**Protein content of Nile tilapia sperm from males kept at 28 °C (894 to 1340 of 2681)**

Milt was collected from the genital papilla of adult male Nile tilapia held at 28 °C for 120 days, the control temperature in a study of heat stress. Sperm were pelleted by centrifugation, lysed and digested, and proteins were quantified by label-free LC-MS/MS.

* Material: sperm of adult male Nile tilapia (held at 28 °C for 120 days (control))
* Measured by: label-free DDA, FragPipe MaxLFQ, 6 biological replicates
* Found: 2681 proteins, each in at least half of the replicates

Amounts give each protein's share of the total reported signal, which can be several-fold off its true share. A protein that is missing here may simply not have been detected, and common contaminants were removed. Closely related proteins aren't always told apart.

| gene | protein name | amount (%) |
| --- | --- | --- |
| ppp2r5d | Serine/threonine protein phosphatase 2A regulatory subunit | 0.016 |
| vta1 | Vacuolar protein sorting-associated protein VTA1 homolog | 0.016 |
| slc30a9 | Proton-coupled zinc antiporter SLC30A9, mitochondrial | 0.016 |
| psmd1 | 26S proteasome non-ATPase regulatory subunit 1 | 0.016 |
| hsdl1 | Hydroxysteroid dehydrogenase like 1 | 0.015 |
| vamp8 | Vesicle-associated membrane protein 8 (endobrevin) | 0.015 |
| nomo | NODAL modulator 1 | 0.015 |
| wdr44 | WD repeat-containing protein 44 | 0.015 |
| usp14 | Ubiquitin carboxyl-terminal hydrolase | 0.015 |
| LOC100695844 | Coiled-coil-helix-coiled-coil-helix domain containing 6a | 0.015 |
| WDR1 | WD repeat domain 1 | 0.015 |
| fabp3 | Cellular retinoic acid-binding protein 1 | 0.015 |
| nsdhl | Sterol-4-alpha-carboxylate 3-dehydrogenase, decarboxylating | 0.015 |
| vps35 | Vacuolar protein sorting-associated protein 35 | 0.015 |
| rab12 | Ras-related protein Rab-12 | 0.015 |
| LOC100699085 | H1.0 linker histone | 0.015 |
| rpl27 | 60S ribosomal protein L27 | 0.015 |
| nup37 | Nucleoporin Nup37 | 0.015 |
| tmem208 | Transmembrane protein 208 | 0.015 |
| ccdc61 | Centrosomal protein CCDC61 | 0.015 |
| UBXN4 | UBX domain-containing protein 4 | 0.015 |
| glrx | Glutaredoxin-1 | 0.015 |
| mdh1b | Malate dehydrogenase 1B, NAD (soluble) | 0.015 |
| LOC100690743 | Translocase of outer mitochondrial membrane 34 | 0.015 |
| ftcdnl1 | Formiminotransferase cyclodeaminase N-terminal like 1 | 0.015 |
| rpl31 | Large ribosomal subunit protein eL31 | 0.015 |
| me1 | Malic enzyme | 0.015 |
| sco1 | Synthesis of cytochrome C oxidase 1 | 0.015 |
| ano10a | Anoctamin | 0.015 |
| rpl13 | 60S ribosomal protein L13 | 0.015 |
| rps13 | Small ribosomal subunit protein uS15 | 0.015 |
| vkorc1l1 | vitamin-K-epoxide reductase (warfarin-sensitive) | 0.015 |
| aldocb | Fructose-bisphosphate aldolase | 0.015 |
| ccdc47 | PAT complex subunit CCDC47 | 0.015 |
| got1l1 | aspartate transaminase | 0.015 |
| mns1 | Meiosis-specific nuclear structural protein 1 | 0.015 |
| rps25 | 40S ribosomal protein S25 | 0.015 |
| LOC100706085 | Prostaglandin E synthase 3 | 0.015 |
| cfap206 | Cilia- and flagella-associated protein 206 | 0.015 |
| b9d1 | B9 domain-containing protein 1 | 0.015 |
| bckdhb | 2-oxoisovalerate dehydrogenase subunit beta, mitochondrial | 0.015 |
| rps4x | 40S ribosomal protein S4 | 0.015 |
| DPM3 | Dolichol-phosphate mannosyltransferase subunit 3 | 0.015 |
| dnai7 | Dynein axonemal intermediate chain 7 | 0.015 |
| rpl13a | Large ribosomal subunit protein uL13 | 0.015 |
| rps16 | Small ribosomal subunit protein uS9 | 0.015 |
| g6pc3 | Glucose-6-phosphatase | 0.014 |
| rpl19 | Ribosomal protein L19 | 0.014 |
| CHMP6 | Charged multivesicular body protein 6 | 0.014 |
| slc25a14 | Solute carrier family 25 member 14 | 0.014 |
| immp1l | Mitochondrial inner membrane protease subunit | 0.014 |
| cfl1 | Cofilin 1 | 0.014 |
| slc25a13 | Solute carrier family 25 member 13 | 0.014 |
| cse1l | Exportin-2 | 0.014 |
| nutf2 | Nuclear transport factor 2 | 0.014 |
| nudc | Nuclear migration protein nudC | 0.014 |
| hyou1 | Hypoxia up-regulated protein 1 | 0.014 |
| apoeb | Apolipoprotein Eb | 0.014 |
| rfc5 | Activator 1 subunit 5 | 0.014 |
| nup188 | Nucleoporin NUP188 | 0.014 |
| anxa1a | Annexin | 0.014 |
| pdhx | Dihydrolipoamide acetyltransferase component of pyruvate dehydrogenase complex | 0.014 |
| aldh1l2 | 10-formyltetrahydrofolate dehydrogenase | 0.014 |
| sec13 | Protein SEC13 homolog | 0.014 |
| ndufv2 | NADH dehydrogenase [ubiquinone] flavoprotein 2, mitochondrial | 0.014 |
| LOC100711757 | Calreticulin | 0.014 |
| tsnax | Translin-associated protein X | 0.014 |
| chchd3a | Coiled-coil-helix-coiled-coil-helix domain containing 3a | 0.014 |
| rpl21 | Large ribosomal subunit protein eL21 | 0.014 |
| gsdf | Gonadal somatic cell derived factor | 0.014 |
| pgs1 | CDP-diacylglycerol--glycerol-3-phosphate 3-phosphatidyltransferase | 0.014 |
| ankef1a | Ankyrin repeat and EF-hand domain containing 1a | 0.014 |
| ASS1 | Argininosuccinate synthase | 0.014 |
| LOC100706723 | Alpha-1-antitrypsin homolog | 0.014 |
| rps26 | 40S ribosomal protein S26 | 0.014 |
| fkbp4 | peptidylprolyl isomerase | 0.014 |
| reep5 | Receptor expression-enhancing protein | 0.014 |
| lman1 | Lectin, mannose-binding, 1 | 0.014 |
| rap2b | small monomeric GTPase | 0.014 |
| FH | Fumarate hydratase, mitochondrial | 0.014 |
| vezt | Vezatin | 0.014 |
| sarm1 | NAD(+) hydrolase SARM1 | 0.014 |
| LOC100692767 | Nipsnap homolog 2 | 0.014 |
| gnao1b | Guanine nucleotide-binding protein G(o) subunit alpha | 0.014 |
| COQ5 | 2-methoxy-6-polyprenyl-1,4-benzoquinol methylase, mitochondrial | 0.014 |
| hpxa | Hemopexin | 0.014 |
| MTCH1 | Mitochondrial carrier 1 | 0.014 |
| mycbpap | Mycbp associated protein | 0.014 |
| psmd8 | 26S proteasome non-ATPase regulatory subunit 8 | 0.014 |
| hibch | 3-hydroxyisobutyryl-CoA hydrolase | 0.014 |
| POR | NADPH--cytochrome P450 reductase | 0.014 |
| tlcd3bb | TLC domain containing 3B | 0.014 |
| ddx1 | ATP-dependent RNA helicase | 0.013 |
| LOC102081508 | Leucine-rich repeat-containing protein 74A | 0.013 |
| si:ch73-390b10.2 | G protein-coupled receptor 89B | 0.013 |
| tubgcp6 | Gamma-tubulin complex component 6 | 0.013 |
| lgals3b | Galectin | 0.013 |
| aifm1 | Apoptosis-inducing factor 1, mitochondrial | 0.013 |
| rpl35a | Large ribosomal subunit protein eL33 | 0.013 |
| nit2 | omega-amidase | 0.013 |
| tmed7 | Transmembrane emp24 domain-containing protein 7 | 0.013 |
| mcee | Methylmalonyl-CoA epimerase, mitochondrial | 0.013 |
| LOC100691221 | DnaJ homolog subfamily A member 3, mitochondrial | 0.013 |
| LOC109204839 | SLC35A4 upstream open reading frame protein | 0.013 |
| prmt1 | type I protein arginine methyltransferase | 0.013 |
| LOC102079926 | Dynein axonemal intermediate chain 4 | 0.013 |
| AHCYL1 | Adenosylhomocysteinase like 1 | 0.013 |
| fkbp10a | peptidylprolyl isomerase | 0.013 |
| b9d2 | B9 domain-containing protein 2 | 0.013 |
| rack1 | Small ribosomal subunit protein RACK1 | 0.013 |
| rpl14 | Large ribosomal subunit protein eL14 | 0.013 |
| myo5aa | Unconventional myosin-Va | 0.013 |
| efcab2 | EF-hand calcium binding domain 2 | 0.013 |
| rps15a | Small ribosomal subunit protein uS8 | 0.013 |
| smfn | Oligoribonuclease, mitochondrial | 0.013 |
| I3KAQ0 | Sperm flagellar 2 | 0.013 |
| LOC100710204 | UTP--glucose-1-phosphate uridylyltransferase | 0.013 |
| catip | Ciliogenesis-associated TTC17-interacting protein | 0.013 |
| LOC100696319 | RING-type E3 ubiquitin transferase | 0.013 |
| ubl4a | Ubiquitin like 4A | 0.013 |
| I3KAP9 | Alpha-ketoglutarate dehydrogenase subunit 4 | 0.013 |
| myg1 | Myg1 exonuclease | 0.013 |
| sdccag8 | SHH signaling and ciliogenesis regulator sdccag8 | 0.013 |
| cbx1a | Chromobox 1 | 0.013 |
| LOC100697401 | phosphatidate phosphatase | 0.013 |
| LOC100712541 | Polyadenylate-binding protein | 0.013 |
| nipsnap1 | Nipsnap homolog 1 (C. elegans) | 0.013 |
| RPS20 | Small ribosomal subunit protein uS10 | 0.013 |
| LOC100710207 | Glycine--tRNA ligase | 0.013 |
| peli2 | Pellino E3 ubiquitin protein ligase family member 2 | 0.013 |
| wdr77 | Methylosome protein WDR77 | 0.013 |
| chmp2a | Charged multivesicular body protein 2A | 0.013 |
| gpat3 | Glycerol-3-phosphate acyltransferase 3 | 0.013 |
| LOC100699125 | Myosin, heavy chain 10, non-muscle | 0.013 |
| acbd6 | Acyl-CoA-binding domain-containing protein 6 | 0.013 |
| impdh2 | Inosine-5'-monophosphate dehydrogenase | 0.013 |
| anxa5b | Annexin | 0.013 |
| LOC100705239 | Succinate dehydrogenase [ubiquinone] iron-sulfur subunit, mitochondrial | 0.013 |
| os9 | Endoplasmic reticulum lectin | 0.013 |
| LOC100710463 | EF-hand domain-containing protein | 0.013 |
| timm50 | Mitochondrial import inner membrane translocase subunit TIM50 | 0.013 |
| ide | Insulin-degrading enzyme | 0.013 |
| agpat5 | 1-acylglycerol-3-phosphate O-acyltransferase 5 (lysophosphatidic acid acyltransferase, epsilon) | 0.012 |
| cndp2 | Cytosolic non-specific dipeptidase | 0.012 |
| acot13 | Acyl-coenzyme A thioesterase 13 | 0.012 |
| LOC100707569 | Glycolipid transfer protein | 0.012 |
| rhogb | Rho-related GTP-binding protein RhoG | 0.012 |
| mydgf | Myeloid-derived growth factor | 0.012 |
| usp7 | Ubiquitin carboxyl-terminal hydrolase 7 | 0.012 |
| slc25a21 | Mitochondrial 2-oxodicarboxylate carrier | 0.012 |
| prkag1 | 5'-AMP-activated protein kinase subunit gamma-1 | 0.012 |
| cops3 | COP9 signalosome complex subunit 3 | 0.012 |
| cntln | Centlein | 0.012 |
| lman2 | Lectin, mannose-binding 2 | 0.012 |
| lg18h5orf22 | Chromosome 5 open reading frame 22 | 0.012 |
| psmd5 | 26S proteasome non-ATPase regulatory subunit 5 | 0.012 |
| esd | S-formylglutathione hydrolase | 0.012 |
| gsk3aa | [tau protein] kinase | 0.012 |
| rps8a | 40S ribosomal protein S8 | 0.012 |
| capslb | Calcyphosine-like b | 0.012 |
| LOC100696082 | Thiosulfate:glutathione sulfurtransferase | 0.012 |
| rae1 | Rae1 protein homolog | 0.012 |
| prkcsh | Glucosidase 2 subunit beta | 0.012 |
| abhd10b | Palmitoyl-protein thioesterase ABHD10, mitochondrial | 0.012 |
| ppiab | Peptidyl-prolyl cis-trans isomerase | 0.012 |
| I3JWK2 | Ubiquinol-cytochrome C reductase hinge domain-containing protein | 0.012 |
| gpt | alanine transaminase | 0.012 |
| NUBP2 | Nucleotide binding protein 2 (MinD homolog, E. coli) | 0.012 |
| snrpd3l | Small nuclear ribonucleoprotein Sm D3 | 0.012 |
| smdt1 | Essential MCU regulator, mitochondrial | 0.012 |
| eno4 | Enolase 4 | 0.012 |
| rpl32 | 60S ribosomal protein L32 | 0.012 |
| mecr | Enoyl-[acyl-carrier-protein] reductase, mitochondrial | 0.012 |
| ppp1r35 | Protein phosphatase 1 regulatory subunit 35 C-terminal domain-containing protein | 0.012 |
| sar1b | small monomeric GTPase | 0.012 |
| pgap1 | GPI inositol-deacylase | 0.012 |
| pfkpa | ATP-dependent 6-phosphofructokinase | 0.012 |
| ptp4a2b | Protein tyrosine phosphatase 4A2b | 0.012 |
| nup43 | Nucleoporin 43 | 0.012 |
| atp11c | Phospholipid-transporting ATPase | 0.012 |
| dars1 | Aspartate--tRNA ligase, cytoplasmic | 0.012 |
| ankmy1 | Ankyrin repeat and MYND domain-containing protein 1 | 0.012 |
| rpl17 | Large ribosomal subunit protein uL22 | 0.012 |
| nbas | NBAS subunit of NRZ tethering complex | 0.012 |
| selenok | Selenoprotein K | 0.012 |
| glrx5 | Glutaredoxin-related protein 5, mitochondrial | 0.012 |
| samm50l | Sorting and assembly machinery component 50 homolog, like | 0.012 |
| WDR37 | WD repeat-containing protein 37 | 0.012 |
| ncln | Nicalin | 0.012 |
| nfs1 | cysteine desulfurase | 0.012 |
| si:dkey-42p14.3 | Si:dkey-42p14.3 | 0.012 |
| A0A669EKI6 | GBD/FH3 domain-containing protein | 0.012 |
| cfap91 | Cilia- and flagella-associated protein 91 | 0.012 |
| rimoc1 | Rab7a interacting mon1-ccz1 complex subunit 1 | 0.012 |
| pi4kaa | Phosphatidylinositol 4-kinase alpha | 0.012 |
| cul2 | Cullin-2 | 0.012 |
| LOC100705759 | Adenylate kinase 7a | 0.012 |
| IMPA1 | Inositol-1-monophosphatase | 0.012 |
| nif3l1 | NIF3-like protein 1 | 0.012 |
| pigq | Phosphatidylinositol glycan anchor biosynthesis, class Q | 0.012 |
| lpcat3 | Lysophospholipid acyltransferase 5 | 0.011 |
| pfn1 | Profilin | 0.011 |
| dnajb6b | DnaJ heat shock protein family (Hsp40) member B6b | 0.011 |
| agr2 | Anterior gradient 2 | 0.011 |
| tdrd6 | Tudor domain containing 6 | 0.011 |
| dpagt1 | UDP-N-acetylglucosamine--dolichyl-phosphate N-acetylglucosaminephosphotransferase | 0.011 |
| LOC109202395 | Small ubiquitin-related modifier | 0.011 |
| dmac2l | Distal membrane arm assembly component 2 like | 0.011 |
| ilvbl | 2-hydroxyacyl-CoA lyase 2 | 0.011 |
| eef1a1l3 | Elongation factor 1-alpha | 0.011 |
| LOC100691587 | Mitochondrial chaperone BCS1 | 0.011 |
| apoc1 | Apolipoprotein C-I | 0.011 |
| chmp4b | Charged multivesicular body protein 4Bb | 0.011 |
| rpl12 | Large ribosomal subunit protein uL11 | 0.011 |
| tpt1 | Translationally-controlled tumor protein homolog | 0.011 |
| prxl2b | Prostamide/prostaglandin F synthase | 0.011 |
| LOC100707757 | Cytochrome C oxidase assembly factor 1 | 0.011 |
| efcab7 | Phosphoglucomutase 1 | 0.011 |
| LOC102076406 | Uncharacterized protein | 0.011 |
| pde12 | 2',5'-phosphodiesterase 12 | 0.011 |
| xrcc1 | DNA repair protein XRCC1 | 0.011 |
| ccdc135 | Dynein regulatory complex subunit 7 | 0.011 |
| kars1 | Lysine--tRNA ligase | 0.011 |
| scfd1 | Sec1 family domain-containing protein 1 | 0.011 |
| LOC102081837 | SUN domain-containing protein | 0.011 |
| SPOP | Speckle type BTB/POZ protein | 0.011 |
| fam228a | Protein FAM228B | 0.011 |
| rpl37a | Large ribosomal subunit protein eL43 | 0.011 |
| ufd1l | Ubiquitin recognition factor in ER-associated degradation protein 1 | 0.011 |
| evpla | Envoplakin a | 0.011 |
| spg7 | Mitochondrial inner membrane m-AAA protease component paraplegin | 0.011 |
| ccdc6 | Coiled-coil domain containing 6a | 0.011 |
| actr10 | Actin related protein 10 | 0.011 |
| ppm1ba | Protein phosphatase 1B | 0.011 |
| lap3 | Cytosol aminopeptidase | 0.011 |
| LOC100692588 | ZP domain-containing protein | 0.011 |
| galk1 | Galactokinase | 0.011 |
| huwe1 | E3 ubiquitin-protein ligase HUWE1 | 0.011 |
| LOC100707454 | thiopurine S-methyltransferase | 0.011 |
| tctn1 | Uncharacterized protein | 0.011 |
| mthfd1l | formate--tetrahydrofolate ligase | 0.011 |
| xpo1b | Exportin-1 | 0.011 |
| cbx3a | Chromobox homolog 3a (HP1 gamma homolog, Drosophila) | 0.011 |
| si:ch211-153b23.5 | Si:ch211-153b23.5 | 0.011 |
| rpl23 | Large ribosomal subunit protein uL14 | 0.011 |
| COQ3 | Ubiquinone biosynthesis O-methyltransferase, mitochondrial | 0.011 |
| msna | Moesin a | 0.011 |
| pom121 | POM121 transmembrane nucleoporin | 0.011 |
| sec23a | Protein transport protein SEC23 | 0.011 |
| m1ap | N-acetyl-D-glucosamine kinase | 0.011 |
| rps24 | 40S ribosomal protein S24 | 0.011 |
| SPPL2A | Signal peptide peptidase like 2A | 0.011 |
| LOC100707584 | peptidylprolyl isomerase | 0.011 |
| hdlbpa | Vigilin | 0.011 |
| immp2l | Mitochondrial inner membrane protease subunit | 0.011 |
| LOC100693043 | Dehydrogenase/reductase (SDR family) member 13a, duplicate 3 | 0.011 |
| bckdk | Protein-serine/threonine kinase | 0.011 |
| LOC100700247 | Solute carrier family 25 member 12 | 0.011 |
| napgb | Gamma-soluble NSF attachment protein | 0.011 |
| tmem120aa | Transmembrane protein 120Aa | 0.011 |
| LOC100697151 | Cytochrome b5 domain-containing protein 1 | 0.011 |
| armc3 | Armadillo repeat containing 3 | 0.011 |
| LOC100708306 | Elongin-B | 0.011 |
| cfap69 | Cilia- and flagella-associated protein 69 ARM repeats domain-containing protein | 0.011 |
| timm21 | Mitochondrial import inner membrane translocase subunit Tim21 | 0.011 |
| srsf2b | Serine/arginine-rich splicing factor 2 | 0.011 |
| eif5a2 | Eukaryotic translation initiation factor 5A | 0.011 |
| mtx2 | Metaxin-2 | 0.01 |
| creb1b | cAMP responsive element binding protein 1 | 0.01 |
| ECHDC3 | Enoyl-CoA hydratase domain-containing protein 3, mitochondrial | 0.01 |
| snrpd2 | Small nuclear ribonucleoprotein Sm D2 | 0.01 |
| rab24 | Ras-related protein Rab-24 | 0.01 |
| slc27a4 | Arachidonate--CoA ligase | 0.01 |
| fam114a2 | Family with sequence similarity 114 member A2 | 0.01 |
| LOC100693874 | glycerol kinase | 0.01 |
| hsdl2 | Hydroxysteroid dehydrogenase-like protein 2 | 0.01 |
| tmem30a | Cell cycle control protein | 0.01 |
| LOC100706889 | Alpha-1,4 glucan phosphorylase | 0.01 |
| prdx6 | Peroxiredoxin-6 | 0.01 |
| A0A669E0K3 | HYDIN/VesB/CFA65-like Ig-like domain-containing protein | 0.01 |
| rpgrip1l | RPGRIP1 like | 0.01 |
| nmt2 | Glycylpeptide N-tetradecanoyltransferase | 0.01 |
| tsg101a | Tumor susceptibility 101a | 0.01 |
| rab21 | Ras-related protein Rab-21 | 0.01 |
| cdc42l | Cell division cycle 42, like | 0.01 |
| lmbr1 | Limb development membrane protein 1 | 0.01 |
| LOC100691912 | Small ribosomal subunit protein eS17 | 0.01 |
| si:ch73-233m11.2 | NACHT LRR and PYD domain-containing protein | 0.01 |
| LRRC9 | Leucine rich repeat containing 9 | 0.01 |
| arl6ip5 | PRA1 family protein | 0.01 |
| cops4 | COP9 signalosome complex subunit 4 | 0.01 |
| abcb8 | Mitochondrial potassium channel ATP-binding subunit | 0.01 |
| pgp | Glycerol-3-phosphate phosphatase | 0.01 |
| RPL27A | Large ribosomal subunit protein uL15 | 0.01 |
| pigm | GPI alpha-1,4-mannosyltransferase I, catalytic subunit | 0.01 |
| ddb1 | DNA damage-binding protein 1 | 0.01 |
| tes | Testin | 0.01 |
| atp11b | Phospholipid-transporting ATPase | 0.01 |
| poc1b | POC1 centriolar protein homolog B | 0.01 |
| LOC100690101 | Type-4 ice-structuring protein | 0.01 |
| ndufa6 | NADH dehydrogenase [ubiquinone] 1 alpha subcomplex subunit 6 | 0.01 |
| wdcp | WD repeat and coiled-coil-containing protein | 0.01 |
| hint2 | Histidine triad nucleotide binding protein 2 | 0.01 |
| txnl1 | Thioredoxin-like 1 | 0.01 |
| LOC100695760 | Cytochrome c oxidase subunit | 0.01 |
| rpl36a | 60S ribosomal protein L36a | 0.01 |
| vdac1 | Non-selective voltage-gated ion channel VDAC1 | 0.01 |
| I3JB72 | RRM domain-containing protein | 0.01 |
| vps29 | Vacuolar protein sorting-associated protein 29 | 0.0099 |
| cast | Calpastatin | 0.0099 |
| NDUFA11 | NADH dehydrogenase [ubiquinone] 1 alpha subcomplex subunit 11 | 0.0099 |
| BFAR | Bifunctional apoptosis regulator | 0.0099 |
| scfd2 | Sec1 family domain containing 2 | 0.0099 |
| abcb7 | Iron-sulfur clusters transporter ABCB7, mitochondrial | 0.0099 |
| glod5 | Glyoxalase domain-containing protein 5 | 0.0099 |
| clpp | ATP-dependent Clp protease proteolytic subunit | 0.0099 |
| zgc:162944 | Zgc:162944 | 0.0099 |
| atp2a2a | Calcium-transporting ATPase | 0.0098 |
| scamp5a | Secretory carrier-associated membrane protein | 0.0098 |
| TTC29 | Tetratricopeptide repeat protein 29 | 0.0098 |
| ubfd1 | Ubiquitin family domain containing 1 | 0.0098 |
| cops2 | COP9 signalosome complex subunit 2 | 0.0098 |
| ndufb11 | NADH dehydrogenase [ubiquinone] 1 beta subcomplex subunit 11, mitochondrial | 0.0098 |
| aars1 | Alanine--tRNA ligase | 0.0097 |
| eea1 | Early endosome antigen 1 | 0.0097 |
| crata | Carnitine O-acetyltransferase | 0.0097 |
| coq9 | Ubiquinone biosynthesis protein | 0.0097 |
| LOC109194280 | Aldehyde dehydrogenase 9 family, member A1a, tandem duplicate 2 | 0.0097 |
| rps5 | Small ribosomal subunit protein uS7 | 0.0097 |
| cep120 | Centrosomal protein 120 | 0.0097 |
| eif4a2 | RNA helicase | 0.0096 |
| ND4 | NADH-ubiquinone oxidoreductase chain 4 | 0.0096 |
| psmd10 | 26S proteasome non-ATPase regulatory subunit 10 | 0.0096 |
| nipsnap3a | Nipsnap homolog 3A (C. elegans) | 0.0096 |
| mvp | Major vault protein | 0.0096 |
| LOC100695995 | E2 ubiquitin-conjugating enzyme | 0.0096 |
| CUL3 | Cullin 3 | 0.0096 |
| kpna3 | Importin subunit alpha | 0.0096 |
| PNPT1 | Polyribonucleotide nucleotidyltransferase 1, mitochondrial | 0.0095 |
| ndufv3 | NADH:ubiquinone oxidoreductase subunit V3 | 0.0095 |
| prmt5 | Protein arginine N-methyltransferase 5 | 0.0095 |
| tcn2 | Transcobalamin II | 0.0095 |
| atl1 | Atlastin-1 | 0.0095 |
| ppp6r2a | Protein phosphatase 6, regulatory subunit 2a | 0.0095 |
| ccdc80 | Coiled-coil domain-containing protein 80 | 0.0095 |
| spag17 | Sperm associated antigen 17 | 0.0094 |
| A0A669B5H0 | MICOS complex subunit MIC10 | 0.0094 |
| capns1a | Calpain, small subunit 1 a | 0.0094 |
| hdac6 | Protein deacetylase HDAC6 | 0.0094 |
| htatip2 | Protein HTATIP2 | 0.0094 |
| cds2 | Phosphatidate cytidylyltransferase | 0.0094 |
| gnai1 | Guanine nucleotide-binding protein G(i) subunit alpha-1 | 0.0094 |
| ift74 | Intraflagellar transport 74 | 0.0094 |
| trap1 | Heat shock protein 75 kDa, mitochondrial | 0.0094 |
| vwa8 | von Willebrand factor A domain-containing protein 8 | 0.0093 |
| ribc2 | RIB43A domain with coiled-coils 2 | 0.0093 |
| LOC100700714 | Mitochondrial basic amino acids transporter | 0.0093 |
| LRRC27 | Leucine rich repeat containing 27 | 0.0093 |
| tmed1b | Transmembrane p24 trafficking protein 1b | 0.0093 |
| tpk2 | Thiamin pyrophosphokinase 2 | 0.0092 |
| alg6 | Alpha-1,3-glucosyltransferase | 0.0092 |
| coq8b | Coenzyme Q8B | 0.0092 |
| psme3 | Proteasome activator complex subunit 3 | 0.0092 |
| ap2s1 | AP complex subunit sigma | 0.0092 |
| strap | Serine-threonine kinase receptor-associated protein | 0.0092 |
| isoc2 | Isochorismatase domain containing 2 | 0.0092 |
| ppp2cab | Serine/threonine-protein phosphatase | 0.0092 |
| pgm2 | Phosphoglucomutase 2 | 0.0091 |
| DCAF7 | DDB1- and CUL4-associated factor 7 | 0.0091 |
| fbxo36a | F-box protein 36a | 0.0091 |
| gmpr2 | GMP reductase | 0.0091 |
| ehd1a | EH domain-containing protein 1 | 0.0091 |
| rars1 | Arginine--tRNA ligase, cytoplasmic | 0.009 |
| mpc1 | Mitochondrial pyruvate carrier | 0.009 |
| fn1b | Fibronectin | 0.009 |
| gps1 | COP9 signalosome complex subunit 1 | 0.009 |
| LOC100708677 | Tubulin folding cofactor E-like a | 0.009 |
| LOC100695013 | Guanine nucleotide-binding protein G(i) subunit alpha-2 | 0.009 |
| LOC100701508 | Phospholipid scramblase | 0.0089 |
| amt | Aminomethyltransferase | 0.0089 |
| pdf | Peptide deformylase | 0.0089 |
| pdia5 | Protein disulfide-isomerase A5 | 0.0089 |
| rtraf | tRNA-splicing ligase complex subunit RTRAF | 0.0089 |
| efhc2 | EF-hand domain-containing family member C2 | 0.0089 |
| LOC109203571 | Cystatin-B | 0.0089 |
| COQ6 | Ubiquinone biosynthesis monooxygenase COQ6, mitochondrial | 0.0089 |
| si:ch73-71d17.2 | RPA-related protein RADX | 0.0089 |
| ppil6 | Peptidyl-prolyl cis-trans isomerase | 0.0089 |
| apoa4b.2 | Putative apolipoprotein A4b | 0.0089 |
| dnaja3a | DnaJ homolog subfamily A member 3, mitochondrial | 0.0089 |
| rpz4 | Rapunzel 4 | 0.0089 |
| rps23 | Small ribosomal subunit protein uS12 | 0.0088 |
| LOC100698909 | Endophilin-A | 0.0088 |
| srsf7a | Serine and arginine rich splicing factor 7a | 0.0088 |
| cgrrf1 | Cell growth regulator with RING finger domain protein 1 | 0.0088 |
| gcat | 2-amino-3-ketobutyrate coenzyme A ligase, mitochondrial | 0.0088 |
| nsfl1c | NSFL1 cofactor p47 | 0.0088 |
| rhogd | Rho-related GTP-binding protein RhoG | 0.0087 |
| skp1 | S-phase kinase-associated protein 1 | 0.0087 |
| rpl36 | 60S ribosomal protein L36 | 0.0087 |
| txndc11 | Thioredoxin domain containing 11 | 0.0087 |
| ppp2r5eb | Serine/threonine protein phosphatase 2A regulatory subunit | 0.0087 |
| ND5 | NADH-ubiquinone oxidoreductase chain 5 | 0.0087 |
| I3IV60 | Cilia- and flagella-associated protein 43 | 0.0087 |
| LOC100690751 | CTP synthase | 0.0087 |
| uqcc1 | Ubiquinol-cytochrome c reductase complex assembly factor 1 | 0.0087 |
| plgrkt | Plasminogen receptor, C-terminal lysine transmembrane protein | 0.0087 |
| cfap77 | Cilia and flagella associated protein 77 | 0.0086 |
| tcte1 | T-complex-associated-testis-expressed 1 | 0.0086 |
| vtg3 | Vitellogenin 3, phosvitinless | 0.0086 |
| LOC100707713 | Metal transporter | 0.0086 |
| zmynd12 | Zinc finger, MYND-type containing 12 | 0.0085 |
| cand2 | TATA-binding protein interacting (TIP20) domain-containing protein | 0.0085 |
| PPP1CB | Serine/threonine-protein phosphatase | 0.0085 |
| pdcd6 | Programmed cell death protein 6 | 0.0085 |
| A0A669EJZ3 | Si:dkeyp-81f3.4 | 0.0085 |
| ccdc51 | Coiled-coil domain containing 51 | 0.0085 |
| eno1b | phosphopyruvate hydratase | 0.0085 |
| LOC100534432 | carbonyl reductase (NADPH) | 0.0085 |
| tfg | Trafficking from ER to golgi regulator | 0.0085 |
| cmpk | UMP-CMP kinase | 0.0085 |
| A0A669DK26 | Uncharacterized protein | 0.0085 |
| micu1 | Calcium uptake protein 1, mitochondrial | 0.0085 |
| tpd52 | Tumor protein D52 | 0.0084 |
| dhrs7 | Dehydrogenase/reductase (SDR family) member 7 | 0.0084 |
| calub | Calumenin b | 0.0084 |
| LOC109202011 | Ferritin | 0.0084 |
| rft1 | Protein RFT1 homolog | 0.0084 |
| ugp2b | UTP--glucose-1-phosphate uridylyltransferase | 0.0084 |
| ssrp1a | FACT complex subunit SSRP1 | 0.0084 |
| LOC100702930 | Core histone macro-H2A | 0.0084 |
| cndp1 | Carnosine dipeptidase 1 | 0.0084 |
| lypla2 | palmitoyl-protein hydrolase | 0.0084 |
| st3gal3b | CMP-N-acetylneuraminate-beta-1,4-galactoside alpha-2,3-sialyltransferase | 0.0084 |
| gale | UDP-glucose 4-epimerase | 0.0083 |
| hibadhb | 3-hydroxyisobutyrate dehydrogenase | 0.0083 |
| gspt1l | G1 to S phase transition 1, like | 0.0083 |
| dek | Protein DEK | 0.0083 |
| ube2g2 | Ubiquitin-conjugating enzyme E2 G2 | 0.0083 |
| A0A669C3W1 | Uncharacterized protein | 0.0083 |
| si:ch211-107o10.3 | Si:ch211-107o10.3 | 0.0083 |
| dpy19l3 | Dpy-19 like C-mannosyltransferase 3 | 0.0083 |
| papss1 | 3'-phosphoadenosine 5'-phosphosulfate synthase 1 | 0.0083 |
| sars2 | Serine--tRNA ligase, mitochondrial | 0.0082 |
| LOC100705969 | Uncharacterized protein | 0.0082 |
| mrpl16 | Large ribosomal subunit protein uL16m | 0.0082 |
| atp13a1 | Endoplasmic reticulum transmembrane helix translocase | 0.0081 |